UDP-glucose 6-dehydrogenase (bceC), Burkholderia cenocepacia [B4EMQ8]

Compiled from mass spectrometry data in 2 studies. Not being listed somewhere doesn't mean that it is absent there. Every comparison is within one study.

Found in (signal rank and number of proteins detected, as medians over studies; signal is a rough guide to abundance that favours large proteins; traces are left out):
• cultured cells	no. 580 of 1800 (1 study)

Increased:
• Burkholderia cenocepacia K56-2 whole cells grown in LB; OGC deletion vs wild type: quantified only in ΔOGC (n=5)
• Burkholderia cenocepacia K56-2 whole cells grown in LB; pglL and OGC double deletion vs wild type: quantified only in ΔpglL ΔOGC (n=5)